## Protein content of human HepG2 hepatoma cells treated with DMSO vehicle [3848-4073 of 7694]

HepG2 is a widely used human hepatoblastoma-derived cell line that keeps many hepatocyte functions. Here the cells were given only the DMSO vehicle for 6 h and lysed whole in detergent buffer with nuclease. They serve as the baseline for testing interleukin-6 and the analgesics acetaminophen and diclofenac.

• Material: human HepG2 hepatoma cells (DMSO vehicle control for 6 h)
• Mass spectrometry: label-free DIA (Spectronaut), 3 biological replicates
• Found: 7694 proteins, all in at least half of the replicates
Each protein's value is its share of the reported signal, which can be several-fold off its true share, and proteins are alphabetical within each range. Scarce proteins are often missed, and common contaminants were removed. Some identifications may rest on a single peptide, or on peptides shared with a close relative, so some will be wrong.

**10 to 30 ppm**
AAMDC (Mth938 domain-containing protein); ABCB7 (Iron-sulfur clusters transporter ABCB7, mitochondrial); ACAD11 (Acyl-CoA dehydrogenase family member 11); ACTR5 (Actin-related protein 5); AGA (N(4)-(beta-N-acetylglucosaminyl)-L-asparaginase); ALKBH5 (RNA demethylase ALKBH5); ANAPC4 (Anaphase-promoting complex subunit 4); ANKRD28 (Serine/threonine-protein phosphatase 6 regulatory ankyrin repeat subunit A); AP4E1 (AP-4 complex subunit epsilon-1); ASAP3 (Arf-GAP with SH3 domain, ANK repeat and PH domain-containing protein 3); ATG7 (Ubiquitin-like modifier-activating enzyme ATG7); ATP5PF (ATP synthase peripheral stalk subunit F6, mitochondrial); ATP7B (Copper-transporting ATPase 2); AVEN (Cell death regulator Aven); B3GAT3 (Galactosylgalactosylxylosylprotein 3-beta-glucuronosyltransferase 3); B4GALT1 (Beta-1,4-galactosyltransferase 1); BAK1 (Bcl-2 homologous antagonist/killer); BNIP1 (Vesicle transport protein SEC20); BRCC3 (Lys-63-specific deubiquitinase BRCC36); BTAF1 (TATA-binding protein-associated factor 172); C2 (Complement C2).
C9orf78 (Splicing factor C9orf78); CA13 (Carbonic anhydrase 13); CAPN15 (Calpain-15); CAPN2 (Calpain-2 catalytic subunit); CASP8AP2 (CASP8-associated protein 2); CCDC51 (Mitochondrial potassium channel); CCDC59 (Thyroid transcription factor 1-associated protein 26); CCNY (Cyclin-Y); CDK13 (Cyclin-dependent kinase 13); CEP170 (Centrosomal protein of 170 kDa); CERT1 (Ceramide transfer protein); CETN2 (Centrin-2); CHD2 (Chromodomain-helicase-DNA-binding protein 2); CHEK2 (Serine/threonine-protein kinase Chk2); CHID1 (Chitinase domain-containing protein 1); CHRAC1 (Chromatin accessibility complex protein 1); CIAO2A (Cytosolic iron-sulfur assembly component 2A); CIAO2B (Cytosolic iron-sulfur assembly component 2B); CLMN (Calmin); CLP1 (Polyribonucleotide 5'-hydroxyl-kinase Clp1); CNOT11 (CCR4-NOT transcription complex subunit 11).
CNOT7 (CCR4-NOT transcription complex subunit 7); COMMD5 (COMM domain-containing protein 5); CTCF (Transcriptional repressor CTCF); DCAF1 (DDB1- and CUL4-associated factor 1); DCP1A (mRNA-decapping enzyme 1A); DCTN5 (Dynactin subunit 5); DCTN6 (Dynactin subunit 6); DDX10 (Probable ATP-dependent RNA helicase DDX10); DDX19B (ATP-dependent RNA helicase DDX19B); DHX57 (Putative ATP-dependent RNA helicase DHX57); DKK1 (Dickkopf-related protein 1); DMAC1 (Distal membrane-arm assembly complex protein 1); ECSIT (Evolutionarily conserved signaling intermediate in Toll pathway, mitochondrial); ELOA (Elongin-A); ELOVL5 (Very long chain fatty acid elongase 5); ENPP1 (Ectonucleotide pyrophosphatase/phosphodiesterase family member 1); ERC1 (ELKS/Rab6-interacting/CAST family member 1); EXOC2 (Exocyst complex component 2); EXOC3 (Exocyst complex component 3); EXOC4 (Exocyst complex component 4); EXOC6B (Exocyst complex component 6B).
FAM114A2 (Protein FAM114A2); FBXL18 (F-box/LRR-repeat protein 18); FBXW8 (F-box/WD repeat-containing protein 8); FCHSD2 (F-BAR and double SH3 domains protein 2); FLVCR1 (Choline/ethanolamine transporter FLVCR1); FLYWCH2 (FLYWCH family member 2); FRAS1 (Extracellular matrix organizing protein FRAS1); GABPA (GA-binding protein alpha chain); GCFC2 (Intron Large complex component GCFC2); GFM2 (Ribosome-releasing factor 2, mitochondrial); GIT1 (ARF GTPase-activating protein GIT1); GMEB2 (Glucocorticoid modulatory element-binding protein 2); GNL3L (Guanine nucleotide-binding protein-like 3-like protein); GOLPH3L (Golgi phosphoprotein 3-like); GRIPAP1 (GRIP1-associated protein 1); GYS1 (Glycogen [starch] synthase, muscle); HSPA6 (Heat shock 70 kDa protein 6); IL1RAP (Interleukin-1 receptor accessory protein); IL25 (Interleukin-25); INO80C (INO80 complex subunit C); IREB2 (Iron-responsive element-binding protein 2).
IRF2BP1 (Interferon regulatory factor 2-binding protein 1); ISG15 (Ubiquitin-like protein ISG15); ITGA2 (Integrin alpha-2); ITSN1 (Intersectin-1); ITSN2 (Intersectin-2); KAT8 (Histone acetyltransferase KAT8); KIAA1671 (Uncharacterized protein KIAA1671); KIF3A (Kinesin-like protein KIF3A); KTI12 (Protein KTI12 homolog); LAMTOR2 (Ragulator complex protein LAMTOR2); LAMTOR4 (Ragulator complex protein LAMTOR4); LGALS1 (Galectin-1); LPCAT1 (Lysophosphatidylcholine acyltransferase 1); MANBA (Beta-mannosidase); MAP4K5 (Mitogen-activated protein kinase kinase kinase kinase 5); MCEE (Methylmalonyl-CoA epimerase, mitochondrial); METTL2B (tRNA N(3)-cytidine methyltransferase METTL2B); MKRN2 (E3 ubiquitin-protein ligase makorin-2); MKS1 (Tectonic-like complex member MKS1); MND1 (Meiotic nuclear division protein 1 homolog); MRPL12 (Large ribosomal subunit protein bL12m).
MRPL30 (Large ribosomal subunit protein uL30m); MRS2 (Magnesium transporter MRS2 homolog, mitochondrial); MSH3 (DNA mismatch repair protein Msh3); MYO6 (Unconventional myosin-VI); NADK (NAD kinase); NAGA (Alpha-N-acetylgalactosaminidase); NFKB2 (Nuclear factor NF-kappa-B p100 subunit); NFXL1 (NF-X1-type zinc finger protein NFXL1); NHSL1 (NHS-like protein 1); NIP7 (60S ribosome subunit biogenesis protein NIP7 homolog); NKIRAS2 (NF-kappa-B inhibitor-interacting Ras-like protein 2); NOS1AP (Carboxyl-terminal PDZ ligand of neuronal nitric oxide synthase protein); NSMCE4A (Non-structural maintenance of chromosomes element 4 homolog A); NUDT9 (ADP-ribose pyrophosphatase, mitochondrial); NUP188 (Nucleoporin NUP188); NUP58 (Nucleoporin p58/p45); OCLN (Occludin); ORC3 (Origin recognition complex subunit 3); OSBPL9 (Oxysterol-binding protein-related protein 9); OSTF1 (Osteoclast-stimulating factor 1); PALM2AKAP2 (PALM2-AKAP2 fusion protein).
PAM16 (Mitochondrial import inner membrane translocase subunit TIM16); PAXBP1 (PAX3- and PAX7-binding protein 1); PBDC1 (Protein PBDC1); PCARE (Photoreceptor cilium actin regulator); PCNX4 (Pecanex-like protein 4); PDCL3 (Phosducin-like protein 3); PDLIM2 (PDZ and LIM domain protein 2); PDPK1 (3-phosphoinositide-dependent protein kinase 1); PEF1 (Peflin); PHLDB2 (Pleckstrin homology-like domain family B member 2); PIP4K2A (Phosphatidylinositol 5-phosphate 4-kinase type-2 alpha); PIP4P1 (Type 1 phosphatidylinositol 4,5-bisphosphate 4-phosphatase); PKP4 (Plakophilin-4); POLR3F (DNA-directed RNA polymerase III subunit RPC6); POU2F1 (POU domain, class 2, transcription factor 1); PPFIA1 (Liprin-alpha-1); PPP1R14B (Protein phosphatase 1 regulatory subunit 14B); PPP4R2 (Serine/threonine-protein phosphatase 4 regulatory subunit 2); PRIM1 (DNA primase small subunit); PROX1 (Prospero homeobox protein 1); PSEN1 (Presenilin-1).
PSME3IP1 (PSME3-interacting protein); PURB (Transcriptional regulator protein Pur-beta); Q6ZSR9 (Uncharacterized protein FLJ45252); QRSL1 (Glutamyl-tRNA(Gln) amidotransferase subunit A, mitochondrial); RAB22A (Ras-related protein Rab-22A); RAB2B (Ras-related protein Rab-2B); RAB33B (Ras-related protein Rab-33B); RABGEF1 (Rab5 GDP/GTP exchange factor); RBFOX2 (RNA binding protein fox-1 homolog 2); RBMXL1 (RNA binding motif protein, X-linked-like-1); RIF1 (Telomere-associated protein RIF1); RPRD2 (Regulation of nuclear pre-mRNA domain-containing protein 2); RREB1 (Ras-responsive element-binding protein 1); SCLY (Selenocysteine lyase); SH3GLB1 (Endophilin-B1); SHROOM3 (Protein Shroom3); SLC29A1 (Equilibrative nucleoside transporter 1); SLC38A5 (Sodium-coupled neutral amino acid transporter 5); SLMAP (Sarcolemmal membrane-associated protein); SMYD2 (N-lysine methyltransferase SMYD2); SMYD3 (Histone-lysine N-methyltransferase SMYD3).
SNX17 (Sorting nexin-17); SPTLC2 (Serine palmitoyltransferase 2); SSU72 (RNA polymerase II subunit A C-terminal domain phosphatase SSU72); STXBP4 (Syntaxin-binding protein 4); SUOX (Sulfite oxidase, mitochondrial); SUPT4H1 (Transcription elongation factor SPT4); SYAP1 (Synapse-associated protein 1); TAF9 (Transcription initiation factor TFIID subunit 9); TAOK1 (Serine/threonine-protein kinase TAO1); TATDN1 (Deoxyribonuclease TATDN1); TBC1D23 (TBC1 domain family member 23); TBC1D8 (TBC1 domain family member 8); TCEAL4 (Transcription elongation factor A protein-like 4); TELO2 (Telomere length regulation protein TEL2 homolog); TERF2IP (Telomeric repeat-binding factor 2-interacting protein 1); TEX10 (Testis-expressed protein 10); THUMPD3 (tRNA (guanine(6)-N(2))-methyltransferase THUMP3); TIMM21 (Mitochondrial import inner membrane translocase subunit Tim21); TIMMDC1 (Complex I assembly factor TIMMDC1, mitochondrial); TMA16 (Translation machinery-associated protein 16); TMBIM1 (Protein lifeguard 3).
TMEM181 (Transmembrane protein 181); TMX4 (Thioredoxin-related transmembrane protein 4); TOR1AIP2 (Torsin-1A-interacting protein 2); TRAPPC2L (Trafficking protein particle complex subunit 2-like protein); TRMT11 (tRNA (guanine(10)-N(2))-methyltransferase TRMT11); TRMT1L (tRNA (guanine(27)-N(2))-dimethyltransferase); TRMU (Mitochondrial tRNA-specific 2-thiouridylase 1); TTC1 (Tetratricopeptide repeat protein 1); TTC7A (Tetratricopeptide repeat protein 7A); UBE2R2 (Ubiquitin-conjugating enzyme E2 R2); UBE4B (Ubiquitin conjugation factor E4 B); UBQLN1 (Ubiquilin-1); UBR2 (E3 ubiquitin-protein ligase UBR2); UBR5 (E3 ubiquitin-protein ligase UBR5); UGT2A2 (UDP-glucuronosyltransferase 2A2); UGT2B10 (UDP-glucuronosyltransferase 2B10); UNC13D (Protein unc-13 homolog D); UPF3B (Regulator of nonsense transcripts 3B); USP28 (Ubiquitin carboxyl-terminal hydrolase 28); VAMP7 (Vesicle-associated membrane protein 7); VAMP8 (Vesicle-associated membrane protein 8).
VCPIP1 (Deubiquitinating protein VCPIP1); VMP1 (Vacuole membrane protein 1); VPS53 (Vacuolar protein sorting-associated protein 53 homolog); WDR4 (tRNA (guanine-N(7)-)-methyltransferase non-catalytic subunit WDR4); WDR55 (WD repeat-containing protein 55); WDR6 (tRNA (34-2'-O)-methyltransferase regulator WDR6); WTAP (Pre-mRNA-splicing regulator WTAP); YTHDC1 (YTH domain-containing protein 1); ZC3H7B (Zinc finger CCCH domain-containing protein 7B); ZFP91 (E3 ubiquitin-protein ligase ZFP91); ZFYVE19 (Abscission/NoCut checkpoint regulator); ZNF217 (Zinc finger protein 217); ZNF219 (Zinc finger protein 219); ZNF24 (Zinc finger protein 24); ZNF346 (Zinc finger protein 346); ZNF598 (E3 ubiquitin-protein ligase ZNF598).